Saccharomyces cerevisiae COQ9 Ubiquinone biosynthesis protein COQ9, mitochondrial [Q05779]

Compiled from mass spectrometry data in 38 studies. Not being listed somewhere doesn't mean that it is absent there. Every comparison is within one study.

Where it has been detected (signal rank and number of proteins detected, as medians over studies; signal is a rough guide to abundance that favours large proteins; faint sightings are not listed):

cultured cells | no. 1800 of 3600 (32 studies, middle half 1500 to 2200)

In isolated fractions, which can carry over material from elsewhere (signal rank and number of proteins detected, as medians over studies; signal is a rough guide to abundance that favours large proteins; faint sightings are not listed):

cultured cells, mitochondria | no. 580 of 2800 (3 studies, 190 to 1100)
cultured cells, carbonate-washed membranes | no. 870 of 2900 (1 study)

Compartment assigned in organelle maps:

mitochondrion | yeast cells

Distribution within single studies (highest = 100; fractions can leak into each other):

fractions of cultured cells: carbonate-washed membranes 100, crude membranes 52, ER membranes, Rtn1 immunoisolation 49, whole 29
fractions of cultured cells: 3,000 g pellet 100, 1,000 g pellet 78, 6,000 g pellet 25

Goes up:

wild-type Saccharomyces cerevisiae cells grown in SCD medium; tunicamycin (4 h) vs untreated: 1.5-fold (n=4)
Saccharomyces cerevisiae chemostat cultures at dilution rate 0.2 per hour; nitrogen limitation (C/N 30) vs carbon limitation: 4.9-fold (n=2)
Saccharomyces cerevisiae chemostat cultures at dilution rate 0.2 per hour; nitrogen limitation (C/N 50) vs carbon limitation: 6.1-fold (n=2)
Saccharomyces cerevisiae chemostat cultures at dilution rate 0.2 per hour; nitrogen limitation (C/N 115) vs carbon limitation: 5-fold (n=2)
Saccharomyces cerevisiae BY4741 rrp6 deletion cells vs Saccharomyces cerevisiae BY4741 wild-type cells; rrp6 deletion vs wild type, both naive: 1.6-fold (n=4)
Saccharomyces cerevisiae cells; strain YSy764 vs wild-type BY4741, both in SC medium: 2.2-fold (n=3)

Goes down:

Saccharomyces cerevisiae cells; 2 h recovery vs YPE growth, wild type: 1.7-fold (n=3)
Saccharomyces cerevisiae cells grown on synthetic minimal glucose medium for 24 h; PMR1 deletion vs wild type: 1.6-fold (n=3)
clarified lysate of Saccharomyces cerevisiae BY4742 cells from log-phase culture; desiccated and rehydrated soluble fraction vs total lysate: 1.5-fold (n=3)
mitochondria isolated from Saccharomyces cerevisiae YPH499 cells; 37 °C vs 23 °C in wild type: 1.8-fold (n=4)

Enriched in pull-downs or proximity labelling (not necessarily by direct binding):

cobalt-affinity pull-downs from UV-irradiated Saccharomyces cerevisiae W303 cells; His-Hsc82 pull-down vs untagged strain pull-down: 9.5-fold (n=3)
cobalt-affinity pull-downs from UV-irradiated Saccharomyces cerevisiae W303 cells; His-Hsp90-Bpa pull-down vs untagged strain pull-down: 4.7-fold (n=3)